# LOC100804547, Thaumatin-like protein in Glycine max

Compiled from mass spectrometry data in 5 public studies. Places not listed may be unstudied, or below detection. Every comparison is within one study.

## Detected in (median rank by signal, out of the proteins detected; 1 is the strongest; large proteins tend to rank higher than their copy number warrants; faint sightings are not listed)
  leaf; rank 340 of 1800 (4 studies, 130 to 950)
  leaf (Glycine max with Tetranychus urticae); rank 300 of 840 (1 study)
  root; rank 3800 of 5500 (1 study)

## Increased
  Tetranychus urticae infestation (21 days) vs not infested [leaves of soybean plants (Glycine max)]: 4.6x (n=3)